Title: Candida albicans TAL1 (Transaldolase)

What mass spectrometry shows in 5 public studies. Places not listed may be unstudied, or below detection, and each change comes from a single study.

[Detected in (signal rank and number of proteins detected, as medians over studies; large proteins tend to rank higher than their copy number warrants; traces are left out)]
- cultured cells  rank 20 of 3600 (3 studies, 15 to 120)
- bone marrow-derived macrophages (Mus musculus with Candida albicans)  rank 170 of 9300 (1 study)

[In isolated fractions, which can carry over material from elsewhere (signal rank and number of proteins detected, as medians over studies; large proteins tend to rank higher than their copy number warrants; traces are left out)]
- biofilm, extracellular vesicles  rank 21 of 400 (1 study)